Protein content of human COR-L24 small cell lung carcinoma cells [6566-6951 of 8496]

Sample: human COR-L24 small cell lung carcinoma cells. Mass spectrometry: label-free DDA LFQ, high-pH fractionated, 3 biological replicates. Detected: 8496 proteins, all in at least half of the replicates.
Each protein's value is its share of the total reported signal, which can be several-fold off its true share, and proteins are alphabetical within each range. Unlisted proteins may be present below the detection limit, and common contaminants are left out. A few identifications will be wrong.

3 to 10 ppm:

- ABHD17C
- ABHD5
- ABHD6
- ABITRAM
- ACAD11
- ACTR6
- ACTR8
- ACVR1
- ADGRG1
- ADNP2
- AFF1
- AKIRIN2
- AMDHD2
- AMOTL1
- ANO5
- ARL10
- ARL14EP
- ARL4C
- ARL5B
- ARRB1
- ASAP3
- ATF1
- ATF2
- ATP5IF1
- ATP8B1
- AVEN
- B3GALT6
- B3GNT9
- BBS1
- BBX
- BEND5
- BICRA
- BIN3
- BLOC1S3
- BNIP2
- BRINP1
- BRIP1
- BSCL2
- CAMK1
- CAMSAP2
- CARD8
- CASC3
- CBLL1
- CBX7
- CCDC117
- CCNH
- CCNT2
- CCNYL1
- CD320
- CD83
- CELSR3
- CENPM
- CENPN
- CENPT
- CENPVL3/CENPVL2/CENPVL1
- CEP164
- CEP44
- CEP85L
- CETN3
- CFAP57
- CHCHD1
- CHMP1A
- CHMP2B
- CHST12
- CIC
- CKAP2L
- CLK3
- CLUAP1
- CNST
- COL9A3
- CORO6
- CPEB4
- CRYL1
- CSNK1E
- CSRP2
- CTIF
- CXCL12
- CXorf38
- CXXC1
- CYTH2
- DCTN5
- DGAT1
- DHRS11
- DIRAS1
- DISP2
- DMAC2
- DNAAF3
- DOP1A
- DPAGT1
- DPF1
- DSEL
- DUS2
- ECD
- EFHC1
- EFR3A
- EHD3
- ELAVL4
- ELMO1
- ENGASE
- ENOSF1
- EPS8L1
- ETFRF1
- F8A1
- FAAP100
- FANCB
- FANCL
- FARP1
- FBRSL1
- FCGRT
- FGD1
- FICD
- FIG4
- FMN1
- FMNL3
- FOXP4
- FRMD8
- FUNDC1
- FURIN
- FUT11
- GABPB1
- GALNS
- GAS2
- GDF15
- GEMIN6
- GEN1
- GHITM
- GINS2
- GIT2
- GNG4
- GNPTG
- GPRASP2
- GRIP2
- GSDMD
- GSTCD
- GTF2A1
- GTF3C6
- H1-6
- HACE1
- HACL1
- HDDC3
- HELZ2
- HEPACAM2
- HEXIM2
- HLA-C
- HMG20B
- HOMER3
- HOXA10
- HPS5
- HPS6
- HS3ST5
- ICMT
- IER3IP1
- IMP4
- IMPA2
- IRAK4
- JAKMIP1
- JTB
- KANSL2
- KAT2A
- KATNA1
- KBTBD4
- KCNK3
- KIF7
- KLHL42
- KREMEN1
- KXD1
- LHX3
- LIMD1
- LRP4
- LRRC45
- LZTS2
- MAF1
- MAFG
- MAFK
- MAPK8IP3
- MAPKAP1
- MAPKAPK2
- MBTD1
- MED13L
- MED22
- MERTK
- MET
- METTL21A
- METTL9
- MGAT3
- MICALL1
- MICOS10
- MICU1
- MICU2
- MIER2
- MINDY3
- MITD1
- MLLT6
- MNT
- MOCS2
- MPC1
- MPP1
- MPP3
- MRAP2
- MSL2
- MSL3B
- MTERF4
- MTHFS
- MYCL
- MYL3/MYL1
- MYOM2
- NANP
- NDST1
- NDUFB7
- NET1
- NGLY1
- NLGN2
- NLRX1
- NMNAT1
- NOL12
- NOPCHAP1
- NOS1AP
- NR2C1
- NRBF2
- NTAN1
- NUDT11/NUDT10
- NUS1
- OCC1
- ODAD2
- OLFM1
- OPA3
- ORC1
- ORMDL1
- OXR1
- PARD6G
- PARP12
- PARP16
- PCBP3
- PCGF1
- PCGF6
- PDCL
- PDF
- PEX10
- PGAP6
- PGBD5
- PHF12
- PHF8
- PIGN
- PIP4P2
- PKN3
- PKNOX1
- PLCB1
- PLCL2
- PLEKHB1
- PLPP4
- POGK
- POLD4
- POLE4
- POLG
- POLI
- POLR1D
- POLR3F
- POP5
- PPP1R3E
- PPP3CC
- PRR12
- PTPRM
- PWWP3A
- QSOX1
- RAD17
- RAD51D
- RAD54L2
- RANGRF
- RAP1GAP
- RAP2C
- RFX3
- RND3
- RNF14
- RNF187
- RNF7
- RPS6KC1
- RWDD4
- RYR2
- SAV1
- SDC2
- SDHAF2
- SEC22A
- SEC61G
- SFRP5
- SGCB
- SGK3
- SHPRH
- SIKE1
- SINHCAF
- SIPA1L3
- SKP2
- SLC16A10
- SLC16A7
- SLC17A5
- SLC18A2
- SLC20A2
- SLC25A20
- SLC25A35
- SLC36A4
- SLC39A8
- SLC52A2
- SLC67A1
- SLC6A15
- SLC6A9
- SMYD4
- SNAPC1
- SNRNP48
- SNX30
- SRSF4
- STARD7
- STX2
- SUPT20H
- SYT6
- SYTL1
- TADA1
- TANK
- TAOK2
- TAPBP
- TCEAL9
- TCTN3
- TDG
- TDRD3
- TESK2
- TEX2
- TFAP2C
- TGIF2
- TIMM17B
- TMBIM6
- TMEM120A
- TMEM164
- TMEM260
- TMEM67
- TMT1B
- TOMM7
- TOMT
- TP53
- TP53INP2
- TRAPPC2B/TRAPPC2
- TRAPPC6A
- TRIM11
- TRIM9
- TRMT2B
- TRNAU1AP
- TRPC4AP
- TSPAN18
- TTC39A
- TUBB2A
- TUBGCP6
- TUFT1
- TUSC2
- UBE2B
- UBE2H
- UBE2J2
- UBN2
- UHRF2
- USP36
- USP54
- UTP23
- VAMP4
- VAMP5
- VAMP8
- VPS35L
- WDFY3
- WDR45
- WDR73
- WHR1
- WIPI1
- WLS
- ZBED1
- ZBED4
- ZBTB10
- ZBTB33
- ZDHHC20
- ZDHHC6
- ZFAND2B
- ZHX2
- ZNF280D
- ZNF3
- ZNF574
- ZNF579
- ZNF629
- ZNF644
- ZNF8
- ZNRF3
- ZWINT
- ZZZ3